**Phosphatidate cytidylyltransferase 2 (Cds2) in Mus musculus (entries 1 to 170 of 341)**

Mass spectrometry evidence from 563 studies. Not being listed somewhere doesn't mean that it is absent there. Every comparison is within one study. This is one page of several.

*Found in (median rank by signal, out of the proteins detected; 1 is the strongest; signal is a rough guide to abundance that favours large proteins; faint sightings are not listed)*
- cone photoreceptors | rank 93 of 1100 (1 study)
- brain endothelial cells | rank 260 of 4300 (5 studies, 140 to 560)
- dorsal root ganglion | rank 420 of 7900 (3 studies, 260 to 430)
- rod photoreceptors | rank 170 of 1100 (1 study)
- superior mesenteric artery | rank 300 of 2400 (1 study)
- liver-recruited macrophages | rank 530 of 4600 (1 study)
- primary neurons | rank 780 of 9200 (1 study)
- corpus callosum | rank 620 of 5100 (2 studies, 280 to 950)
- liver endothelial cells | rank 550 of 4100 (1 study)
- circle of Willis | rank 600 of 4000 (1 study)
- intestinal smooth muscle | rank 310 of 960 (1 study)
- brainstem | rank 720 of 5000 (2 studies, 610 to 840)
- medial prefrontal cortex | rank 520 of 2400 (1 study)
- aortic root | rank 560 of 2400 (1 study)
- MIN6 cells | rank 1000 of 8300 (1 study)
- dentate gyrus granule cell layer | rank 780 of 3700 (1 study)
- retina | rank 720 of 3100 (15 studies, middle half 540 to 1000)
- liver sinusoidal endothelial cells | rank 1100 of 6500 (1 study)
- spinal cord | rank 760 of 3300 (3 studies, 660 to 1000)
- hippocampal CA pyramidal cell layer | rank 820 of 3800 (1 study)
- thoracic aorta | rank 1200 of 7900 (1 study)
- glomerular endothelial cells | rank 880 of 4000 (1 study)
- calvarial osteoblasts | rank 970 of 4800 (1 study)
- peritoneal mast cells | rank 960 of 4700 (1 study)
- gonadal white adipocytes | rank 1300 of 7600 (1 study)
- cerebral microvessels | rank 690 of 2300 (1 study)
- kidney glomerulus | rank 1400 of 8800 (1 study)
- neural retina | rank 1200 of 6200 (2 studies, 1100 to 1200)
- forebrain | rank 1000 of 4700 (2 studies, 930 to 1100)
- thalamus | rank 1100 of 5200 (2 studies, 620 to 1500)
- hypothalamus | rank 940 of 3900 (9 studies, middle half 630 to 1200)
- mixed forebrain culture | rank 870 of 3300 (1 study)
- dentate gyrus | rank 1000 of 4700 (1 study)
- cerebral cortex | rank 1100 of 5000 (13 studies, middle half 970 to 2200)
- marginal zone B cells | rank 1100 of 4900 (1 study)
- splenic marginal zone B cells | rank 1100 of 4900 (1 study)
- medial forebrain bundle | rank 610 of 1500 (1 study)
- cultured microglia | rank 1300 of 7000 (1 study)
- forebrain excitatory neurons | rank 1100 of 4700 (1 study)
- nucleus accumbens | rank 710 of 1900 (3 studies, 680 to 2400)
- ventral mesencephalon | rank 630 of 1500 (1 study)
- striatum | rank 1200 of 5100 (7 studies, 950 to 3300)
- peritoneal macrophages | rank 1400 of 6800 (1 study)
- frontal cortex | rank 920 of 2800 (2 studies, 740 to 1100)
- brain | rank 1300 of 5000 (42 studies, middle half 830 to 1900)
- hippocampus | rank 1200 of 4100 (41 studies, middle half 870 to 1600)
- γδT17 cells | rank 1400 of 6100 (1 study)
- bone marrow neutrophils | rank 1200 of 4200 (1 study)
- lymph node fibroblastic reticular cells | rank 960 of 2800 (1 study)
- visceral adipose tissue | rank 1700 of 8700 (1 study)
- cerebellum | rank 1100 of 3400 (11 studies, middle half 930 to 1600)
- mesangial cells | rank 1100 of 3500 (1 study)
- pancreatic islets | rank 1400 of 5900 (5 studies, 1200 to 2000)
- subcutaneous adipose tissue | rank 1800 of 8700 (1 study)
- hippocampal slice culture | rank 790 of 1800 (1 study)
- cortex | rank 1100 of 3400 (4 studies, 690 to 1500)
- alveolar macrophages | rank 1200 of 4000 (1 study)
- aortic arch | rank 860 of 1900 (2 studies, 660 to 1100)
- cortical neurons | rank 1400 of 4900 (9 studies, middle half 860 to 2800)
- gonadal adipose tissue | rank 1600 of 6400 (1 study)
- naive CD8+ T cells | rank 1400 of 4700 (2 studies, 1300 to 1400)
- caudate putamen | rank 770 of 1500 (1 study)
- cortico-hippocampal neurons | rank 1200 of 3800 (1 study)
- natural killer cells | rank 1400 of 4600 (1 study)
- splenic red pulp macrophages | rank 1600 of 6400 (1 study)
- ventral tegmental area | rank 1200 of 3200 (1 study)
- cortical GFP-negative cells | rank 1300 of 3900 (2 studies, 1200 to 1500)
- prefrontal cortex | rank 1600 of 5600 (4 studies, 1400 to 3600)
- proximal colon | rank 1700 of 5900 (1 study)
- distal colon | rank 1700 of 6000 (1 study)
- lung neutrophils | rank 1400 of 4200 (1 study)
- subcutaneous white adipose tissue | rank 1800 of 6100 (3 studies, 1700 to 2800)
- aorta | rank 1400 of 3600 (3 studies, 720 to 2200)
- lung | rank 1700 of 5700 (18 studies, middle half 1300 to 2500)
- peritoneal exudate cells | rank 1600 of 4700 (1 study)
- GT1-7 cells | rank 1400 of 3700 (1 study)
- right ventricle | rank 1600 of 4800 (4 studies, 1100 to 3300)
- spinal cord stem cell cultures | rank 2100 of 7700 (1 study)
- oocytes | rank 1400 of 3600 (4 studies, 1200 to 3800)
- heart infarct border zone | rank 1300 of 2900 (1 study)
- heart | rank 1600 of 4200 (23 studies, middle half 1300 to 2100)
- ileum | rank 1900 of 6100 (1 study)
- intestinal epithelial cells | rank 2100 of 7300 (1 study)
- left atrium | rank 1800 of 5300 (2 studies, 1600 to 2000)
- left ventricle | rank 1700 of 4700 (4 studies, 1300 to 2700)
- cortical cultures | rank 1600 of 4200 (1 study)
- inhibitory forebrain neurons | rank 1500 of 3800 (1 study)
- suprachiasmatic nucleus | rank 970 of 1500 (1 study)
- glomeruli | rank 2500 of 9700 (1 study)
- BV-2 cells | rank 2000 of 6200 (3 studies, 1800 to 3300)
- spleen B cells | rank 1900 of 5900 (2 studies, 1600 to 2200)
- bEnd.3 cells | rank 1800 of 5300 (2 studies, 1500 to 2200)
- cortical cultures (Mus musculus with Human alphaherpesvirus 1) | rank 1600 of 4100 (1 study)
- cardiomyocytes | rank 1600 of 3900 (2 studies, 1200 to 2000)
- synovial fluid cells | rank 1400 of 3100 (1 study)
- right atrium | rank 1900 of 5500 (2 studies, 1600 to 2200)
- large intestine | rank 2200 of 7300 (1 study)
- nucleus pulposus | rank 1700 of 4300 (1 study)
- hippocampal neurons | rank 2200 of 7300 (2 studies, 2000 to 2500)
- lung fibroblasts | rank 2200 of 7100 (1 study)
- Neuro-2a cells | rank 2200 of 6900 (3 studies, 1600 to 5300)
- Hoxb8-derived neutrophils | rank 1700 of 3900 (1 study)
- pulmonary artery smooth muscle cells | rank 1200 of 2200 (1 study)
- sciatic nerve | rank 2200 of 6400 (5 studies, 1500 to 2500)
- epididymal white adipose tissue | rank 2000 of 5500 (4 studies, 1400 to 3000)
- microglia | rank 2200 of 6100 (8 studies, middle half 2000 to 2400)
- hepatocytes | rank 2300 of 6600 (3 studies, 1800 to 3200)
- naive CD4+ T cells | rank 1700 of 3500 (4 studies, 850 to 2200)
- pericytes | rank 2000 of 5000 (1 study)
- KP-1 cells | rank 1700 of 3600 (1 study)
- colon epithelium (Mus musculus with Citrobacter rodentium) | rank 2300 of 6300 (1 study)
- Hepa 1-6 cells | rank 2300 of 6100 (2 studies, 550 to 4000)
- cancer-associated fibroblasts | rank 2200 of 5500 (1 study)
- glomerulus | rank 1900 of 4200 (3 studies, 1600 to 2200)
- C2C12 myotubes | rank 1800 of 3600 (3 studies, 1700 to 1900)
- spinal cord neural stem cells | rank 2100 of 5400 (1 study)
- brown adipose tissue | rank 1900 of 4300 (11 studies, middle half 1300 to 2600)
- hematopoietic progenitor cells | rank 2400 of 6600 (1 study)
- spinal cord macrophages | rank 2700 of 8400 (1 study)
- cecum | rank 1900 of 4200 (1 study)
- blood myeloid cells | rank 2300 of 6000 (1 study)
- spleen | rank 2400 of 6600 (9 studies, middle half 2000 to 3200)
- preosteoclasts | rank 2300 of 5600 (1 study)
- bone marrow | rank 2600 of 7600 (2 studies, 2500 to 2800)
- activated CD4+ T cells | rank 2100 of 4600 (2 studies, 1700 to 2500)
- podocytes | rank 1800 of 3500 (1 study)
- colon | rank 2400 of 6100 (6 studies, 1900 to 5500)
- motor cortex | rank 1400 of 2100 (1 study)
- hippocampal graft (Homo sapiens with Mus musculus) | rank 2700 of 7600 (1 study)
- stomach | rank 2800 of 7700 (3 studies, 2000 to 3200)
- bone marrow-derived dendritic cells (Mus musculus with Murine coronavirus) | rank 1600 of 2600 (1 study)
- liver | rank 2400 of 5300 (61 studies, middle half 1800 to 3100)
- bone marrow-derived dendritic cells | rank 1800 of 2900 (2 studies, 1600 to 2000)
- soleus muscle | rank 2300 of 5000 (3 studies, 1800 to 2900)
- KPK cells | rank 2000 of 3700 (1 study)
- CD4+ T cells | rank 2700 of 6600 (8 studies, middle half 2000 to 3200)
- CD8+ T cells | rank 2800 of 6700 (11 studies, middle half 1600 to 3600)
- lineage-negative bone marrow cells | rank 2100 of 4000 (1 study)
- neural stem cells | rank 2700 of 6200 (2 studies, 1800 to 3500)
- prostate | rank 1900 of 3100 (2 studies, 1800 to 2000)
- embryo head | rank 2900 of 7400 (1 study)
- cortical thymic epithelial cells | rank 1800 of 2900 (1 study)
- activated B cells | rank 3000 of 7800 (2 studies, 2900 to 3100)
- T cells | rank 2700 of 6100 (3 studies, 2100 to 3500)
- embryonic stem cells | rank 2600 of 5500 (14 studies, middle half 2200 to 3000)
- heart left ventricle | rank 2200 of 3900 (4 studies, 1100 to 3100)
- Purkinje cells | rank 1800 of 2600 (1 study)
- olfactory bulb | rank 2000 of 3200 (2 studies, 1900 to 2200)
- bone marrow-derived macrophages | rank 2900 of 6300 (6 studies, 2000 to 5100)
- cytotoxic T cells | rank 2900 of 6600 (5 studies, 2400 to 3300)
- muscle stem cells | rank 2800 of 5900 (2 studies, 1600 to 4000)
- small intestine | rank 2900 of 6000 (2 studies, 1500 to 4200)
- C2C12 cells | rank 3200 of 7200 (1 study)
- gastruloids | rank 2700 of 5000 (1 study)
- NIH-3T3 cells | rank 2800 of 5300 (4 studies, 2600 to 3300)
- B cells | rank 3200 of 6800 (2 studies, 2100 to 4300)
- Th17 cells | rank 2600 of 4600 (2 studies, 1800 to 3500)
- skeletal muscle | rank 2700 of 4600 (5 studies, 1600 to 5500)
- T-cell blasts | rank 2500 of 4100 (1 study)
- blastocyst | rank 2500 of 4200 (1 study)
- cortical neurons (Mus musculus with West Nile virus) | rank 2800 of 4800 (1 study)
- intestine | rank 3500 of 8000 (1 study)
- diaphragm | rank 3100 of 6100 (1 study)
- MII oocytes | rank 2500 of 3800 (2 studies, 1600 to 3300)
- AML12 cells | rank 3000 of 5600 (2 studies, 2400 to 3500)
- B16-F10 cells | rank 3400 of 7400 (1 study)
- jejunum | rank 3500 of 7600 (2 studies, 2300 to 4800)
- embryonic fibroblasts | rank 3300 of 6600 (10 studies, middle half 2500 to 3900)
- Th2 cells | rank 3400 of 7200 (2 studies, 2500 to 4400)
- pancreas | rank 3600 of 7400 (2 studies, 3400 to 3700)